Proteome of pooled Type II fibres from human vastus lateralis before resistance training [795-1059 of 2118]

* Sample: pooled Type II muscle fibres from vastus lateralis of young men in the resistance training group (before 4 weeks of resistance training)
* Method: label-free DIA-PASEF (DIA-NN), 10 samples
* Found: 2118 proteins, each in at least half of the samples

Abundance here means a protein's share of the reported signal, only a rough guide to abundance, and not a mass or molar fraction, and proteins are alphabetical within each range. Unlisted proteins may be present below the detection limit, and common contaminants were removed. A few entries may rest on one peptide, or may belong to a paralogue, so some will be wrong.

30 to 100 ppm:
3-ketoacyl-CoA thiolase, peroxisomal (ACAA1) [P09110]; Isobutyryl-CoA dehydrogenase, mitochondrial (ACAD8) [Q9UKU7]; Short/branched chain specific acyl-CoA dehydrogenase, mitochondrial (ACADSB) [P45954]; Alpha-actinin-4 (ACTN4) [O43707]; All-trans-retinol dehydrogenase [NAD(+)] ADH1B (ADH1B) [P00325]; Adiponectin (ADIPOQ) [Q15848]; Aldo-keto reductase family 1 member A1 (AKR1A1) [P14550]; Aldehyde dehydrogenase family 3 member A2 (ALDH3A2) [P51648]; Alpha-aminoadipic semialdehyde dehydrogenase (ALDH7A1) [P49419]; Ankyrin-1 (ANK1) [P16157]; Apolipoprotein C-I (APOC1) [P02654]; Apolipoprotein C-III (APOC3) [P02656]; Beta-2-glycoprotein 1 (APOH) [P02749]; MICOS complex subunit MIC26 (APOO) [Q9BUR5]; ADP-ribosylation factor-like protein 3 (ARL3) [P36405]; Actin-related protein 2/3 complex subunit 3 (ARPC3) [O15145]; Aspartoacylase (ASPA) [P45381]; ATP synthase mitochondrial F1 complex assembly factor 1 (ATPAF1) [Q5TC12]; Bcl-2-like protein 13 (BCL2L13) [Q9BXK5]; Flavin reductase (NADPH) (BLVRB) [P30043].
BCL2/adenovirus E1B 19 kDa protein-interacting protein 3 (BNIP3) [Q12983]; BolA-like protein 2 (BOLA2) [Q9H3K6]; Bone marrow stromal antigen 2 (BST2) [Q10589]; Ester hydrolase C11orf54 (C11orf54) [Q9H0W9]; Complement C4-A (C4A) [P0C0L4]; Caldesmon (CALD1) [Q05682]; Caprin-1 (CAPRIN1) [Q14444]; Caveolin-1 (CAV1) [Q03135]; Caveolae-associated protein 4 (CAVIN4) [Q5BKX8]; T-complex protein 1 subunit zeta (CCT6A) [P40227]; CD9 antigen (CD9) [P21926]; Cerebral dopamine neurotrophic factor (CDNF) [Q49AH0]; Complement factor B (CFB) [P00751]; UMP-CMP kinase (CMPK1) [P30085]; Cytosolic non-specific dipeptidase (CNDP2) [Q96KP4]; Cytochrome c oxidase assembly factor 6 homolog (COA6) [Q5JTJ3]; COP9 signalosome complex subunit 3 (COPS3) [Q9UNS2]; COP9 signalosome complex subunit 4 (COPS4) [Q9BT78]; COP9 signalosome complex subunit 5 (COPS5) [Q92905]; COP9 signalosome complex subunit 6 (COPS6) [Q7L5N1].
COP9 signalosome complex subunit 8 (COPS8) [Q99627]; Ceruloplasmin (CP) [P00450]; Crk-like protein (CRKL) [P46109]; C-terminal-binding protein 1 (CTBP1) [Q13363]; Cullin-5 (CUL5) [Q93034]; Cytochrome b5 (CYB5A) [P00167]; CXXC motif containing zinc binding protein (CZIB) [Q9NWV4]; Dystroglycan 1 (DAG1) [Q14118]; DCN1-like protein 1 (DCUN1D1) [Q96GG9]; ATP-dependent RNA helicase DDX3Y (DDX3Y) [O15523]; DnaJ homolog subfamily A member 3, mitochondrial (DNAJA3) [Q96EY1]; Aspartyl aminopeptidase (DNPEP) [Q9ULA0]; Dihydropyrimidinase-related protein 2 (DPYSL2) [Q16555]; Destrin (DSTN) [P60981]; Dystrobrevin alpha (DTNA) [Q9Y4J8]; Dual specificity phosphatase 28 (DUSP28) [Q4G0W2]; Cytoplasmic dynein 1 heavy chain 1 (DYNC1H1) [Q14204]; Dynein light chain roadblock-type 1 (DYNLRB1) [Q9NP97]; Ethylmalonyl-CoA decarboxylase (ECHDC1) [Q9NTX5]; Extracellular matrix protein 1 (ECM1) [Q16610].
EH domain-containing protein 2 (EHD2) [Q9NZN4]; Eukaryotic translation initiation factor 1 (EIF1) [P41567]; Eukaryotic translation initiation factor 3 subunit F (EIF3F) [O00303]; Eukaryotic translation initiation factor 3 subunit G (EIF3G) [O75821]; Eukaryotic translation initiation factor 3 subunit H (EIF3H) [O15372]; Eukaryotic translation initiation factor 3 subunit I (EIF3I) [Q13347]; Eukaryotic translation initiation factor 3 subunit K (EIF3K) [Q9UBQ5]; Eukaryotic translation initiation factor 4E-binding protein 1 (EIF4EBP1) [Q13541]; Eukaryotic translation initiation factor 4 gamma 1 (EIF4G1) [Q04637]; Elongin-B (ELOB) [Q15370]; Emerin (EMD) [P50402]; Enolase-phosphatase E1 (ENOPH1) [Q9UHY7]; Laforin (EPM2A) [O95278]; Bifunctional glutamate/proline--tRNA ligase (EPRS1) [P07814]; Endoplasmic reticulum aminopeptidase 1 (ERAP1) [Q9NZ08]; ERI1 exoribonuclease 3 (ERI3) [O43414]; Fumarylacetoacetase (FAH) [P16930]; Oxaloacetate tautomerase FAHD2A, mitochondrial (FAHD2A) [Q96GK7]; Phenylalanine--tRNA ligase alpha subunit (FARSA) [Q9Y285]; Ubiquitin-like FUBI-ribosomal protein eS30 fusion protein (FAU) [P62861].
Mitochondrial fission 1 protein (FIS1) [Q9Y3D6]; Peptidyl-prolyl cis-trans isomerase FKBP4 (FKBP4) [Q02790]; Peptidyl-prolyl cis-trans isomerase FKBP7 (FKBP7) [Q9Y680]; Filamin-A (FLNA) [P21333]; Fibronectin type III and SPRY domain-containing protein 2 (FSD2) [A1L4K1]; Ferritin light chain (FTL) [P02792]; FYVE and coiled-coil domain-containing protein 1 (FYCO1) [Q9BQS8]; Ras GTPase-activating protein-binding protein 1 (G3BP1) [Q13283]; Galactose mutarotase (GALM) [Q96C23]; Glutaryl-CoA dehydrogenase, mitochondrial (GCDH) [Q92947]; Glutamate--cysteine ligase regulatory subunit (GCLM) [P48507]; ATPase GET3 (GET3) [O43681]; Guanine nucleotide-binding protein subunit alpha-11 (GNA11) [P29992]; Glucosamine-6-phosphate deaminase 1 (GNPDA1) [P46926]; Glutathione peroxidase 1 (GPX1) [P07203]; Glutathione peroxidase 3 (GPX3) [P22352]; GrpE protein homolog 1, mitochondrial (GRPEL1) [Q9HAV7]; G-rich sequence factor 1 (GRSF1) [Q12849]; Very-long-chain (3R)-3-hydroxyacyl-CoA dehydratase 1 (HACD1) [B0YJ81]; Hemoglobin subunit zeta (HBZ) [P02008].
5'-deoxynucleotidase HDDC2 (HDDC2) [Q7Z4H3]; Haloacid dehalogenase-like hydrolase domain-containing protein 2 (HDHD2) [Q9H0R4]; Heterogeneous nuclear ribonucleoprotein A3 (HNRNPA3) [P51991]; Heterogeneous nuclear ribonucleoprotein D0 (HNRNPD) [Q14103]; Heterogeneous nuclear ribonucleoprotein H (HNRNPH1) [P31943]; Heterogeneous nuclear ribonucleoprotein K (HNRNPK) [P61978]; Homer protein homolog 1 (HOMER1) [Q86YM7]; (3R)-3-hydroxyacyl-CoA dehydrogenase (HSD17B8) [Q92506]; Serine protease HTRA2, mitochondrial (HTRA2) [O43464]; Insulin-degrading enzyme (IDE) [P14735]; Isocitrate dehydrogenase [NAD] subunit gamma, mitochondrial (IDH3G) [P51553]; Isopentenyl-diphosphate Delta-isomerase 1 (IDI1) [Q13907]; Immunoglobulin heavy constant mu (IGHM) [P01871]; Immunoglobulin heavy variable 3-7 (IGHV3-7) [P01780]; Inosine-5'-monophosphate dehydrogenase 2 (IMPDH2) [P12268]; Junctophilin-1 (JPH1) [Q9HDC5]; Lysine--tRNA ligase (KARS1) [Q15046]; Kinesin-1 heavy chain (KIF5B) [P33176]; Kynurenine--oxoglutarate transaminase 1 (KYAT1) [Q16773]; L-2-hydroxyglutarate dehydrogenase, mitochondrial (L2HGDH) [Q9H9P8].
Ragulator complex protein LAMTOR5 (LAMTOR5) [O43504]; Glutathione S-transferase LANCL1 (LANCL1) [O43813]; Probable D-lactate dehydrogenase, mitochondrial (LDHD) [Q86WU2]; Mitochondrial proton/calcium exchanger protein (LETM1) [O95202]; Leiomodin-3 (LMOD3) [Q0VAK6]; Lon protease homolog, mitochondrial (LONP1) [P36776]; Leucine-rich repeat-containing protein 47 (LRRC47) [Q8N1G4]; Dual specificity mitogen-activated protein kinase kinase 1 (MAP2K1) [Q02750]; Dual specificity mitogen-activated protein kinase kinase 6 (MAP2K6) [P52564]; Mitogen-activated protein kinase kinase kinase 20 (MAP3K20) [Q9NYL2]; Malignant T-cell-amplified sequence 1 (MCTS1) [Q9ULC4]; Enoyl-[acyl-carrier-protein] reductase, mitochondrial (MECR) [Q9BV79]; Glutathione S-transferase 3, mitochondrial (MGST3) [O14880]; MICOS complex subunit MIC10 (MICOS10) [Q5TGZ0]; Protein MIX23 (MIX23) [Q4VC31]; Multimerin-2 (MMRN2) [Q9H8L6]; Methylmalonyl-CoA mutase, mitochondrial (MMUT) [P22033]; Mitochondrial pyruvate carrier 2 (MPC2) [O95563]; Large ribosomal subunit protein bL12m (MRPL12) [P52815]; Small ribosomal subunit protein mS23 (MRPS23) [Q9Y3D9].
Mitochondrial carrier homolog 2 (MTCH2) [Q9Y6C9]; Myotrophin (MTPN) [P58546]; Myosin-14 (MYH14) [Q7Z406]; Myopalladin (MYPN) [Q86TC9]; Nicotinate phosphoribosyltransferase (NAPRT) [Q6XQN6]; NADH dehydrogenase [ubiquinone] 1 alpha subcomplex subunit 11 (NDUFA11) [Q86Y39]; NADH dehydrogenase [ubiquinone] 1 alpha subcomplex subunit 12 (NDUFA12) [Q9UI09]; NADH dehydrogenase [ubiquinone] 1 subunit C1, mitochondrial (NDUFC1) [O43677]; Nexilin (NEXN) [Q0ZGT2]; NFU1 iron-sulfur cluster scaffold homolog, mitochondrial (NFU1) [Q9UMS0]; NIF3-like protein 1 (NIF3L1) [Q9GZT8]; Deaminated glutathione amidase (NIT1) [Q86X76]; Omega-amidase NIT2 (NIT2) [Q9NQR4]; Nucleolar protein 3 (NOL3) [O60936]; NudC domain-containing protein 2 (NUDCD2) [Q8WVJ2]; Dynamin-like GTPase OPA1, mitochondrial (OPA1) [O60313]; 5-oxoprolinase (OPLAH) [O14841]; Polyadenylate-binding protein 4 (PABPC4) [Q13310]; Platelet-activating factor acetylhydrolase IB subunit alpha1 (PAFAH1B3) [Q15102]; Mitochondrial import inner membrane translocase subunit TIM16 (PAM16) [Q9Y3D7].
Pre-B-cell leukemia transcription factor-interacting protein 1 (PBXIP1) [Q96AQ6]; Propionyl-CoA carboxylase alpha chain, mitochondrial (PCCA) [P05165]; 28 kDa heat- and acid-stable phosphoprotein (PDAP1) [Q13442]; Programmed cell death 6-interacting protein (PDCD6IP) [Q8WUM4]; PDZ and LIM domain protein 1 (PDLIM1) [O00151]; [Pyruvate dehydrogenase [acetyl-transferring]]-phosphatase 1, mitochondrial (PDP1) [Q9P0J1]; Prefoldin subunit 6 (PFDN6) [O15212]; 6-phosphofructo-2-kinase/fructose-2,6-bisphosphatase 1 (PFKFB1) [P16118]; Phosphoglycerate mutase 1 (PGAM1) [P18669]; Phosphoglycerate kinase 2 (PGK2) [P07205]; 6-phosphogluconolactonase (PGLS) [O95336]; 1-phosphatidylinositol 4,5-bisphosphate phosphodiesterase delta-4 (PLCD4) [Q9BRC7]; Perilipin-2 (PLIN2) [Q99541]; Perilipin-5 (PLIN5) [Q00G26]; Phospholamban (PLN) [P26678]; Pyridoxal phosphate homeostasis protein (PLPBP) [O94903]; Purine nucleoside phosphorylase (PNP) [P00491]; Pyridoxine-5'-phosphate oxidase (PNPO) [Q9NVS9]; Inorganic pyrophosphatase 2, mitochondrial (PPA2) [Q9H2U2]; Protein phosphatase 1 regulatory subunit 12B (PPP1R12B) [O60237].
Protein phosphatase 1 regulatory subunit 7 (PPP1R7) [Q15435]; Peroxiredoxin-4 (PRDX4) [Q13162]; Prolargin (PRELP) [P51888]; 5'-AMP-activated protein kinase subunit beta-2 (PRKAB2) [O43741]; Glucosidase 2 subunit beta (PRKCSH) [P14314]; Proline-rich protein 33 (PRR33) [A8MZF0]; Proteasome subunit alpha type-2 (PSMA2) [P25787]; Proteasome subunit alpha type-7 (PSMA7) [O14818]; Proteasome subunit beta type-2 (PSMB2) [P49721]; Proteasome subunit beta type-4 (PSMB4) [P28070]; 26S proteasome regulatory subunit 4 (PSMC1) [P62191]; 26S proteasome regulatory subunit 7 (PSMC2) [P35998]; 26S proteasome regulatory subunit 6B (PSMC4) [P43686]; 26S proteasome non-ATPase regulatory subunit 1 (PSMD1) [Q99460]; 26S proteasome non-ATPase regulatory subunit 6 (PSMD6) [Q15008]; Proteasome inhibitor PI31 subunit (PSMF1) [Q92530]; Prostaglandin E synthase 3 (PTGES3) [Q15185]; Ras-related protein Rab-10 (RAB10) [P61026]; Ras-related protein Rab-11B (RAB11B) [Q15907]; Ras-related protein Rab-9A (RAB9A) [P51151].
UV excision repair protein RAD23 homolog B (RAD23B) [P54727]; Ran-specific GTPase-activating protein (RANBP1) [P43487]; Retinol dehydrogenase 13 (RDH13) [Q8NBN7]; Radixin (RDX) [P35241]; Receptor expression-enhancing protein 5 (REEP5) [Q00765]; Transforming protein RhoA (RHOA) [P61586]; 2-iminobutanoate/2-iminopropanoate deaminase (RIDA) [P52758]; Ribose-5-phosphate isomerase (RPIA) [P49247]; Large ribosomal subunit protein uL1 (RPL10A) [P62906]; Large ribosomal subunit protein uL11 (RPL12) [P30050]; Large ribosomal subunit protein eL22 (RPL22) [P35268]; Ribosomal protein uL24-like (RPL26L1) [Q9UNX3]; Large ribosomal subunit protein eL27 (RPL27) [P61353]; Large ribosomal subunit protein eL33 (RPL35A) [P18077]; Large ribosomal subunit protein uL18 (RPL5) [P46777]; Small ribosomal subunit protein uS11 (RPS14) [P62263]; Small ribosomal subunit protein uS9 (RPS16) [P62249]; Small ribosomal subunit protein eS25 (RPS25) [P62851]; Small ribosomal subunit protein eS28 (RPS28) [P62857]; Ribosomal protein S6 kinase alpha-3 (RPS6KA3) [P51812].
NAD(P)H oxidoreductase RTN4IP1, mitochondrial (RTN4IP1) [Q8WWV3]; RuvB-like 2 (RUVBL2) [Q9Y230]; Protein S100-A16 (S100A16) [Q96FQ6]; Protein S100-A4 (S100A4) [P26447]; Lysosome membrane protein 2 (SCARB2) [Q14108]; Septin-7 (SEPTIN7) [Q16181]; Plasma protease C1 inhibitor (SERPING1) [P05155]; Alpha-sarcoglycan (SGCA) [Q16586]; NAD-dependent protein deacylase sirtuin-5, mitochondrial (SIRT5) [Q9NXA8]; Long-chain fatty acid transport protein 1 (SLC27A1) [Q6PCB7]; Small integral membrane protein 20 (SMIM20) [Q8N5G0]; Vacuolar-sorting protein SNF8 (SNF8) [Q96H20]; Spectrin alpha chain, erythrocytic 1 (SPTA1) [P02549]; Spectrin beta chain, non-erythrocytic 1 (SPTBN1) [Q01082]; Sorcin (SRI) [P30626]; Stomatin (STOM) [P27105]; Activated RNA polymerase II transcriptional coactivator p15 (SUB1) [P53999]; Small ubiquitin-related modifier 2 (SUMO2) [P61956]; Surfeit locus protein 1 (SURF1) [Q15526]; Synaptopodin 2-like protein (SYNPO2L) [Q9H987].
Transgelin (TAGLN) [Q01995]; Tubulin-folding cofactor B (TBCB) [Q99426]; Tubulin-specific chaperone C (TBCC) [Q15814]; Mitochondrial import inner membrane translocase subunit TIM44 (TIMM44) [O43615]; Talin-1 (TLN1) [Q9Y490]; Transmembrane emp24 domain-containing protein 10 (TMED10) [P49755]; Tropomodulin-1 (TMOD1) [P28289]; Tensin-1 (TNS1) [Q9HBL0]; Tumor protein D54 (TPD52L2) [O43399]; Heat shock protein 75 kDa, mitochondrial (TRAP1) [Q12931]; Tripartite motif-containing protein 54 (TRIM54) [Q9BYV2]; Tubulin alpha-1B chain (TUBA1B) [P68363]; Thioredoxin reductase 1, cytoplasmic (TXNRD1) [Q16881]; NEDD8-activating enzyme E1 catalytic subunit (UBA3) [Q8TBC4]; Ubiquitin-conjugating enzyme E2 G1 (UBE2G1) [P62253]; Ubiquitin-conjugating enzyme E2 H (UBE2H) [P62256]; UBX domain-containing protein 1 (UBXN1) [Q04323]; Ubiquitin-fold modifier 1 (UFM1) [P61960]; Ubiquitin carboxyl-terminal hydrolase 15 (USP15) [Q9Y4E8]; Vesicle-associated membrane protein 5 (VAMP5) [O95183].
Tryptophan--tRNA ligase, cytoplasmic (WARS1) [P23381]; Exportin-1 (XPO1) [O14980]; X-ray repair cross-complementing protein 6 (XRCC6) [P12956]; Y-box-binding protein 3 (YBX3) [P16989]; 14-3-3 protein theta (YWHAQ) [P27348].